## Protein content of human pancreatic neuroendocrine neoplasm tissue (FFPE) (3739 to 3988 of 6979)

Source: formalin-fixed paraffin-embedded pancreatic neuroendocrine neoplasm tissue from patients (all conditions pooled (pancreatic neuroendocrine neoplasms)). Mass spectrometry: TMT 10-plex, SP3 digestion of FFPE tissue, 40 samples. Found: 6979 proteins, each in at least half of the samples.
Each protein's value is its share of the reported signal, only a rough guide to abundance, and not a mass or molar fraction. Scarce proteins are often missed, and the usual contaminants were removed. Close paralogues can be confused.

| rank | gene | protein | abundance (ppm) | found in |
| --- | --- | --- | --- | --- |
| 3739 | TSC22D1 | TSC22 domain family protein 1 | 33 | 40/40 |
| 3740 | KYAT3 | Kynurenine--oxoglutarate transaminase 3 | 33 | 40/40 |
| 3741 | EMG1 | Ribosomal RNA small subunit methyltransferase NEP1 | 33 | 40/40 |
| 3742 | COPS6 | COP9 signalosome complex subunit 6 | 33 | 40/40 |
| 3743 | HLTF | Helicase-like transcription factor | 33 | 40/40 |
| 3744 | SUPV3L1 | ATP-dependent RNA helicase SUPV3L1, mitochondrial | 33 | 40/40 |
| 3745 | JAM3 | Junctional adhesion molecule C | 33 | 40/40 |
| 3746 | RBM45 | RNA-binding protein 45 | 33 | 40/40 |
| 3747 | NUDCD3 | NudC domain-containing protein 3 | 33 | 40/40 |
| 3748 | POM121 | Nuclear envelope pore membrane protein POM 121 | 33 | 40/40 |
| 3749 | NPTX2 | Neuronal pentraxin-2 | 33 | 40/40 |
| 3750 | EXOSC2 | Exosome complex component RRP4 | 33 | 40/40 |
| 3751 | GABPB1 | GA-binding protein subunit beta-1 | 33 | 40/40 |
| 3752 | FHOD1 | FH1/FH2 domain-containing protein 1 | 33 | 40/40 |
| 3753 | HCCS | Holocytochrome c-type synthase | 33 | 40/40 |
| 3754 | EXD2 | Exonuclease 3'-5' domain-containing protein 2 | 33 | 40/40 |
| 3755 | HMGCS1 | Hydroxymethylglutaryl-CoA synthase, cytoplasmic | 33 | 40/40 |
| 3756 | EPS8 | Epidermal growth factor receptor kinase substrate 8 | 33 | 40/40 |
| 3757 | CTBS | Di-N-acetylchitobiase | 33 | 40/40 |
| 3758 | SELENOO | Protein adenylyltransferase SelO, mitochondrial | 33 | 40/40 |
| 3759 | PI4KB | Phosphatidylinositol 4-kinase beta | 33 | 40/40 |
| 3760 | OPLAH | 5-oxoprolinase | 33 | 40/40 |
| 3761 | WTAP | Pre-mRNA-splicing regulator WTAP | 33 | 40/40 |
| 3762 | NT5C2 | Cytosolic purine 5'-nucleotidase | 32 | 40/40 |
| 3763 | INPP5K | Inositol polyphosphate 5-phosphatase K | 32 | 40/40 |
| 3764 | DPT | Dermatopontin | 32 | 40/40 |
| 3765 | C11orf96 | Uncharacterized protein C11orf96 | 32 | 40/40 |
| 3766 | PTP4A2 | Protein tyrosine phosphatase type IVA 2 | 32 | 40/40 |
| 3767 | PARS2 | Probable proline--tRNA ligase, mitochondrial | 32 | 40/40 |
| 3768 | CEP131 | Centrosomal protein of 131 kDa | 32 | 40/40 |
| 3769 | FSD1L | FSD1-like protein | 32 | 40/40 |
| 3770 | PTRHD1 | Putative peptidyl-tRNA hydrolase PTRHD1 | 32 | 40/40 |
| 3771 | NAA25 | N-alpha-acetyltransferase 25, NatB auxiliary subunit | 32 | 40/40 |
| 3772 | C1QBP | Complement component 1 Q subcomponent-binding protein, mitochondrial | 32 | 40/40 |
| 3773 | TGFBRAP1 | Transforming growth factor-beta receptor-associated protein 1 | 32 | 40/40 |
| 3774 | ZNF346 | Zinc finger protein 346 | 32 | 40/40 |
| 3775 | MRTO4 | mRNA turnover protein 4 homolog | 32 | 40/40 |
| 3776 | CAMLG | Guided entry of tail-anchored proteins factor CAMLG | 32 | 40/40 |
| 3777 | NDUFA8 | NADH dehydrogenase [ubiquinone] 1 alpha subcomplex subunit 8 | 32 | 40/40 |
| 3778 | POFUT1 | GDP-fucose protein O-fucosyltransferase 1 | 32 | 40/40 |
| 3779 | RPRD1A | Regulation of nuclear pre-mRNA domain-containing protein 1A | 32 | 40/40 |
| 3780 | MVD | Diphosphomevalonate decarboxylase | 32 | 40/40 |
| 3781 | CDK5 | Cyclin-dependent kinase 5 | 32 | 40/40 |
| 3782 | NAP1L1 | Nucleosome assembly protein 1-like 1 | 32 | 40/40 |
| 3783 | EHMT2 | Histone-lysine N-methyltransferase EHMT2 | 32 | 40/40 |
| 3784 | RING1 | E3 ubiquitin-protein ligase RING1 | 32 | 40/40 |
| 3785 | FERMT3 | Fermitin family homolog 3 | 32 | 40/40 |
| 3786 | ELAVL3 | ELAV-like protein 3 | 32 | 24/40 |
| 3787 | NUDCD2 | NudC domain-containing protein 2 | 32 | 40/40 |
| 3788 | ISY1 | Pre-mRNA-splicing factor ISY1 homolog | 32 | 40/40 |
| 3789 | PHKA2 | Phosphorylase b kinase regulatory subunit alpha, liver isoform | 32 | 40/40 |
| 3790 | CRELD2 | Protein disulfide isomerase CRELD2 | 32 | 40/40 |
| 3791 | CCNK | Cyclin-K | 32 | 40/40 |
| 3792 | GPX8 | Probable glutathione peroxidase 8 | 32 | 40/40 |
| 3793 | APOBR | Apolipoprotein B receptor | 32 | 40/40 |
| 3794 | MDN1 | Midasin | 32 | 40/40 |
| 3795 | CD2BP2 | CD2 antigen cytoplasmic tail-binding protein 2 | 32 | 40/40 |
| 3796 | P3H3 | Prolyl 3-hydroxylase 3 | 32 | 40/40 |
| 3797 | DHRS7B | Dehydrogenase/reductase SDR family member 7B | 32 | 40/40 |
| 3798 | VIRMA | Protein virilizer homolog | 32 | 40/40 |
| 3799 | SLC44A2 | Choline transporter-like protein 2 | 32 | 40/40 |
| 3800 | SDR39U1 | Epimerase family protein SDR39U1 | 32 | 40/40 |
| 3801 | CD109 | CD109 antigen | 32 | 40/40 |
| 3802 | ATP6AP1 | V-type proton ATPase subunit S1 | 32 | 40/40 |
| 3803 | UBLCP1 | Ubiquitin-like domain-containing CTD phosphatase 1 | 32 | 40/40 |
| 3804 | CRACDL | CRACD-like protein | 32 | 40/40 |
| 3805 | CUL4A | Cullin-4A | 32 | 40/40 |
| 3806 | FCHO2 | F-BAR domain only protein 2 | 32 | 40/40 |
| 3807 | EIF1B | Eukaryotic translation initiation factor 1b | 32 | 40/40 |
| 3808 | DDB2 | DNA damage-binding protein 2 | 32 | 40/40 |
| 3809 | CHD3 | Chromodomain-helicase-DNA-binding protein 3 | 32 | 40/40 |
| 3810 | RAP1GAP | Rap1 GTPase-activating protein 1 | 32 | 40/40 |
| 3811 | SMAP1 | Stromal membrane-associated protein 1 | 32 | 40/40 |
| 3812 | C17orf75 | Protein Njmu-R1 | 32 | 40/40 |
| 3813 | SERPINI1 | Neuroserpin | 31 | 40/40 |
| 3814 | GPKOW | G-patch domain and KOW motifs-containing protein | 31 | 40/40 |
| 3815 | STK3 | Serine/threonine-protein kinase 3 | 31 | 32/40 |
| 3816 | ALG5 | Dolichyl-phosphate beta-glucosyltransferase | 31 | 40/40 |
| 3817 | PACSIN3 | Protein kinase C and casein kinase substrate in neurons protein 3 | 31 | 40/40 |
| 3818 | PEX11B | Peroxisomal membrane protein 11B | 31 | 40/40 |
| 3819 | NUBPL | Iron-sulfur cluster transfer protein NUBPL | 31 | 40/40 |
| 3820 | GCG | Pro-glucagon | 31 | 40/40 |
| 3821 | LYRM2 | LYR motif-containing protein 2 | 31 | 40/40 |
| 3822 | FIBP | Acidic fibroblast growth factor intracellular-binding protein | 31 | 40/40 |
| 3823 | FRMPD1 | FERM and PDZ domain-containing protein 1 | 31 | 39/40 |
| 3824 | CPB2 | Carboxypeptidase B2 | 31 | 40/40 |
| 3825 | UBQLN1 | Ubiquilin-1 | 31 | 40/40 |
| 3826 | SLC2A1 | Solute carrier family 2, facilitated glucose transporter member 1 | 31 | 40/40 |
| 3827 | DNAJB12 | DnaJ homolog subfamily B member 12 | 31 | 40/40 |
| 3828 | LAGE3 | EKC/KEOPS complex subunit LAGE3 | 31 | 40/40 |
| 3829 | B4GAT1 | Beta-1,4-glucuronyltransferase 1 | 31 | 40/40 |
| 3830 | PLIN2 | Perilipin-2 | 31 | 40/40 |
| 3831 | AGFG1 | Arf-GAP domain and FG repeat-containing protein 1 | 31 | 40/40 |
| 3832 | CNOT10 | CCR4-NOT transcription complex subunit 10 | 31 | 40/40 |
| 3833 | DPH5 | Diphthine methyl ester synthase | 31 | 40/40 |
| 3834 | MPHOSPH10 | U3 small nucleolar ribonucleoprotein protein MPP10 | 31 | 40/40 |
| 3835 | CHMP4A | Charged multivesicular body protein 4a | 31 | 40/40 |
| 3836 | TUBB4A | Tubulin beta-4A chain | 31 | 40/40 |
| 3837 | STX8 | Syntaxin-8 | 31 | 40/40 |
| 3838 | WAC | WW domain-containing adapter protein with coiled-coil | 31 | 40/40 |
| 3839 | GNG5 | Guanine nucleotide-binding protein G(I)/G(S)/G(O) subunit gamma-5 | 31 | 40/40 |
| 3840 | RRP1 | Ribosomal RNA processing protein 1 homolog A | 31 | 40/40 |
| 3841 | ZNF185 | Zinc finger protein 185 | 31 | 40/40 |
| 3842 | PLAC9 | Placenta-specific protein 9 | 31 | 40/40 |
| 3843 | CTSC | Dipeptidyl peptidase 1 | 31 | 40/40 |
| 3844 | RRAGD | Ras-related GTP-binding protein D | 31 | 32/40 |
| 3845 | LACTB2 | Endoribonuclease LACTB2 | 31 | 40/40 |
| 3846 | TRMT5 | tRNA (guanine(37)-N(1))-methyltransferase | 31 | 40/40 |
| 3847 | TIMMDC1 | Complex I assembly factor TIMMDC1, mitochondrial | 31 | 40/40 |
| 3848 | MAK16 | Protein MAK16 homolog | 31 | 40/40 |
| 3849 | COX7A2L | Cytochrome c oxidase subunit 7A2-like, mitochondrial | 31 | 40/40 |
| 3850 | NEO1 | Neogenin | 31 | 40/40 |
| 3851 | TMX2 | Thioredoxin-related transmembrane protein 2 | 31 | 40/40 |
| 3852 | MARK3 | MAP/microtubule affinity-regulating kinase 3 | 31 | 40/40 |
| 3853 | RCOR1 | REST corepressor 1 | 31 | 40/40 |
| 3854 | HTRA2 | Serine protease HTRA2, mitochondrial | 31 | 40/40 |
| 3855 | IMPA2 | Inositol monophosphatase 2 | 31 | 40/40 |
| 3856 | PRUNE1 | Exopolyphosphatase PRUNE1 | 31 | 40/40 |
| 3857 | GLTP | Glycolipid transfer protein | 30 | 40/40 |
| 3858 | LGALS9 | Galectin-9 | 30 | 40/40 |
| 3859 | MSL1 | Male-specific lethal 1 homolog | 30 | 40/40 |
| 3860 | MAP2K4 | Dual specificity mitogen-activated protein kinase kinase 4 | 30 | 40/40 |
| 3861 | DAD1 | Dolichyl-diphosphooligosaccharide--protein glycosyltransferase subunit DAD1 | 30 | 40/40 |
| 3862 | NOL6 | Nucleolar protein 6 | 30 | 40/40 |
| 3863 | INPPL1 | Phosphatidylinositol 3,4,5-trisphosphate 5-phosphatase 2 | 30 | 40/40 |
| 3864 | FCSK | L-fucose kinase | 30 | 40/40 |
| 3865 | PHF14 | PHD finger protein 14 | 30 | 40/40 |
| 3866 | NCK1 | SH2/SH3 adapter protein NCK1 | 30 | 40/40 |
| 3867 | USP13 | Ubiquitin carboxyl-terminal hydrolase 13 | 30 | 40/40 |
| 3868 | SLIT1 | Slit homolog 1 protein | 30 | 40/40 |
| 3869 | CANT1 | Soluble calcium-activated nucleotidase 1 | 30 | 40/40 |
| 3870 | POLD1 | DNA polymerase delta catalytic subunit | 30 | 40/40 |
| 3871 | DENND1A | DENN domain-containing protein 1A | 30 | 32/40 |
| 3872 | UBAP2 | Ubiquitin-associated protein 2 | 30 | 40/40 |
| 3873 | MUC5B | Mucin-5B | 30 | 40/40 |
| 3874 | DVL2 | Segment polarity protein dishevelled homolog DVL-2 | 30 | 40/40 |
| 3875 | SCN8A | Sodium channel protein type 8 subunit alpha | 30 | 40/40 |
| 3876 | MRPL23 | Large ribosomal subunit protein uL23m | 30 | 40/40 |
| 3877 | SEPTIN10 | Septin-10 | 30 | 40/40 |
| 3878 | SH3KBP1 | SH3 domain-containing kinase-binding protein 1 | 30 | 40/40 |
| 3879 | CD74 | HLA class II histocompatibility antigen gamma chain | 30 | 40/40 |
| 3880 | GTF2E2 | Transcription initiation factor IIE subunit beta | 30 | 40/40 |
| 3881 | MGAT1 | Alpha-1,3-mannosyl-glycoprotein 2-beta-N-acetylglucosaminyltransferase | 30 | 40/40 |
| 3882 | ALKBH5 | RNA demethylase ALKBH5 | 30 | 40/40 |
| 3883 | PRCP | Lysosomal Pro-X carboxypeptidase | 30 | 40/40 |
| 3884 | ZDHHC5 | Palmitoyltransferase ZDHHC5 | 30 | 40/40 |
| 3885 | FBXO38 | F-box only protein 38 | 30 | 40/40 |
| 3886 | RRM1 | Ribonucleoside-diphosphate reductase large subunit | 30 | 40/40 |
| 3887 | PLCXD3 | PI-PLC X domain-containing protein 3 | 30 | 40/40 |
| 3888 | VMA22 | Vacuolar ATPase assembly protein VMA22 | 30 | 40/40 |
| 3889 | ARHGEF16 | Rho guanine nucleotide exchange factor 16 | 30 | 40/40 |
| 3890 | NFYB | Nuclear transcription factor Y subunit beta | 30 | 40/40 |
| 3891 | ARMC8 | Armadillo repeat-containing protein 8 | 30 | 40/40 |
| 3892 | UBE2Z | Ubiquitin-conjugating enzyme E2 Z | 30 | 40/40 |
| 3893 | DNASE2 | Deoxyribonuclease-2-alpha | 30 | 40/40 |
| 3894 | PPIL3 | Peptidyl-prolyl cis-trans isomerase-like 3 | 30 | 40/40 |
| 3895 | DYNLRB1 | Dynein light chain roadblock-type 1 | 30 | 40/40 |
| 3896 | GTF2F2 | General transcription factor IIF subunit 2 | 30 | 40/40 |
| 3897 | RAB12 | Ras-related protein Rab-12 | 30 | 40/40 |
| 3898 | SHC1 | SHC-transforming protein 1 | 30 | 40/40 |
| 3899 | IFT140 | Intraflagellar transport protein 140 homolog | 30 | 40/40 |
| 3900 | PRG4 | Proteoglycan 4 | 30 | 40/40 |
| 3901 | DCAF5 | DDB1- and CUL4-associated factor 5 | 30 | 40/40 |
| 3902 | NDUFB3 | NADH dehydrogenase [ubiquinone] 1 beta subcomplex subunit 3 | 30 | 40/40 |
| 3903 | NOS3 | Nitric oxide synthase 3 | 30 | 40/40 |
| 3904 | TSC2 | Tuberin | 30 | 40/40 |
| 3905 | ATP2B2 | Plasma membrane calcium-transporting ATPase 2 | 30 | 32/40 |
| 3906 | UBE2J1 | Ubiquitin-conjugating enzyme E2 J1 | 30 | 40/40 |
| 3907 | CDK4 | Cyclin-dependent kinase 4 | 30 | 40/40 |
| 3908 | MDK | Midkine | 29 | 40/40 |
| 3909 | MADD | MAP kinase-activating death domain protein | 29 | 40/40 |
| 3910 | PEG10 | Retrotransposon-derived protein PEG10 | 29 | 40/40 |
| 3911 | IGF2BP3 | Insulin-like growth factor 2 mRNA-binding protein 3 | 29 | 40/40 |
| 3912 | DGKQ | Diacylglycerol kinase theta | 29 | 40/40 |
| 3913 | PPP1R3E | Protein phosphatase 1 regulatory subunit 3E | 29 | 40/40 |
| 3914 | SYT17 | Synaptotagmin-17 | 29 | 40/40 |
| 3915 | CCDC97 | Coiled-coil domain-containing protein 97 | 29 | 40/40 |
| 3916 | SLC35B2 | Adenosine 3'-phospho 5'-phosphosulfate transporter 1 | 29 | 40/40 |
| 3917 | HACL1 | 2-hydroxyacyl-CoA lyase 1 | 29 | 40/40 |
| 3918 | CAPN7 | Calpain-7 | 29 | 40/40 |
| 3919 | COMTD1 | Catechol O-methyltransferase domain-containing protein 1 | 29 | 40/40 |
| 3920 | CALB1 | Calbindin | 29 | 40/40 |
| 3921 | CCDC51 | Mitochondrial potassium channel | 29 | 40/40 |
| 3922 | EMC4 | ER membrane protein complex subunit 4 | 29 | 40/40 |
| 3923 | TMEM192 | Transmembrane protein 192 | 29 | 40/40 |
| 3924 | BORCS5 | BLOC-1-related complex subunit 5 | 29 | 40/40 |
| 3925 | PLEKHA1 | Pleckstrin homology domain-containing family A member 1 | 29 | 40/40 |
| 3926 | WIZ | Protein Wiz | 29 | 40/40 |
| 3927 | COQ5 | 2-methoxy-6-polyprenyl-1,4-benzoquinol methylase, mitochondrial | 29 | 40/40 |
| 3928 | PNLIP | Pancreatic triacylglycerol lipase | 29 | 40/40 |
| 3929 | NUB1 | NEDD8 ultimate buster 1 | 29 | 40/40 |
| 3930 | GALC | Galactocerebrosidase | 29 | 40/40 |
| 3931 | MFSD6 | Major facilitator superfamily domain-containing protein 6 | 29 | 40/40 |
| 3932 | WARS2 | Tryptophan--tRNA ligase, mitochondrial | 29 | 40/40 |
| 3933 | MPG | DNA-3-methyladenine glycosylase | 29 | 40/40 |
| 3934 | ICA1 | Islet cell autoantigen 1 | 29 | 40/40 |
| 3935 | NCKIPSD | NCK-interacting protein with SH3 domain | 29 | 40/40 |
| 3936 | SOX11 | Transcription factor SOX-11 | 29 | 40/40 |
| 3937 | COQ6 | Ubiquinone biosynthesis monooxygenase COQ6, mitochondrial | 29 | 40/40 |
| 3938 | NFATC2 | Nuclear factor of activated T-cells, cytoplasmic 2 | 29 | 40/40 |
| 3939 | PLIN4 | Perilipin-4 | 29 | 40/40 |
| 3940 | RNF113A | E3 ubiquitin-protein ligase RNF113A | 29 | 40/40 |
| 3941 | SSR1 | Translocon-associated protein subunit alpha | 29 | 40/40 |
| 3942 | MBD3 | Methyl-CpG-binding domain protein 3 | 29 | 40/40 |
| 3943 | METTL16 | RNA N(6)-adenosine-methyltransferase METTL16 | 29 | 40/40 |
| 3944 | FHAD1 | Forkhead-associated domain-containing protein 1 | 29 | 40/40 |
| 3945 | RAB24 | Ras-related protein Rab-24 | 29 | 40/40 |
| 3946 | GALE | UDP-glucose 4-epimerase | 29 | 40/40 |
| 3947 | AKAP17A | A-kinase anchor protein 17A | 29 | 40/40 |
| 3948 | ALDH1A2 | Retinal dehydrogenase 2 | 29 | 40/40 |
| 3949 | CCDC25 | Coiled-coil domain-containing protein 25 | 29 | 40/40 |
| 3950 | FILIP1L | Filamin A-interacting protein 1-like | 29 | 40/40 |
| 3951 | POLR1G | DNA-directed RNA polymerase I subunit RPA34 | 29 | 40/40 |
| 3952 | STRN4 | Striatin-4 | 29 | 40/40 |
| 3953 | PPAN | Suppressor of SWI4 1 homolog | 29 | 40/40 |
| 3954 | TRAPPC9 | Trafficking protein particle complex subunit 9 | 29 | 40/40 |
| 3955 | AZU1 | Azurocidin | 29 | 40/40 |
| 3956 | MBP | Myelin basic protein | 29 | 40/40 |
| 3957 | NUDT2 | Bis(5'-nucleosyl)-tetraphosphatase [asymmetrical] | 29 | 40/40 |
| 3958 | RIF1 | Telomere-associated protein RIF1 | 29 | 40/40 |
| 3959 | CWF19L1 | CWF19-like protein 1 | 29 | 40/40 |
| 3960 | PIGT | GPI-anchor transamidase component PIGT | 29 | 40/40 |
| 3961 | MTCL3 | Microtubule cross-linking factor 3 | 29 | 40/40 |
| 3962 | TEX264 | Testis-expressed protein 264 | 28 | 40/40 |
| 3963 | FOCAD | Focadhesin | 28 | 40/40 |
| 3964 | WDR70 | WD repeat-containing protein 70 | 28 | 40/40 |
| 3965 | NMRAL1 | NmrA-like family domain-containing protein 1 | 28 | 40/40 |
| 3966 | EML5 | Echinoderm microtubule-associated protein-like 5 | 28 | 29/40 |
| 3967 | RNF214 | RING finger protein 214 | 28 | 40/40 |
| 3968 | TSC1 | Hamartin | 28 | 40/40 |
| 3969 | NOP16 | Nucleolar protein 16 | 28 | 40/40 |
| 3970 | TRIQK | Triple QxxK/R motif-containing protein | 28 | 40/40 |
| 3971 | ATL2 | Atlastin-2 | 28 | 40/40 |
| 3972 | LARP4 | La-related protein 4 | 28 | 40/40 |
| 3973 | GET4 | Golgi to ER traffic protein 4 homolog | 28 | 40/40 |
| 3974 | MCTS1 | Malignant T-cell-amplified sequence 1 | 28 | 40/40 |
| 3975 | UQCC2 | Ubiquinol-cytochrome c reductase complex assembly factor 2 | 28 | 40/40 |
| 3976 | SCD | Stearoyl-CoA desaturase | 28 | 40/40 |
| 3977 | CPA3 | Mast cell carboxypeptidase A | 28 | 40/40 |
| 3978 | CA9 | Carbonic anhydrase 9 | 28 | 40/40 |
| 3979 | TUBGCP3 | Gamma-tubulin complex component 3 | 28 | 40/40 |
| 3980 | METTL3 | N(6)-adenosine-methyltransferase catalytic subunit METTL3 | 28 | 40/40 |
| 3981 | SIPA1 | Signal-induced proliferation-associated protein 1 | 28 | 40/40 |
| 3982 | LXN | Latexin | 28 | 40/40 |
| 3983 | OSBPL10 | Oxysterol-binding protein-related protein 10 | 28 | 40/40 |
| 3984 | CMA1 | Chymase | 28 | 40/40 |
| 3985 | PDZD11 | PDZ domain-containing protein 11 | 28 | 40/40 |
| 3986 | COMMD4 | COMM domain-containing protein 4 | 28 | 40/40 |
| 3987 | CHD9 | Chromodomain-helicase-DNA-binding protein 9 | 28 | 40/40 |
| 3988 | RBBP9 | Serine hydrolase RBBP9 | 28 | 40/40 |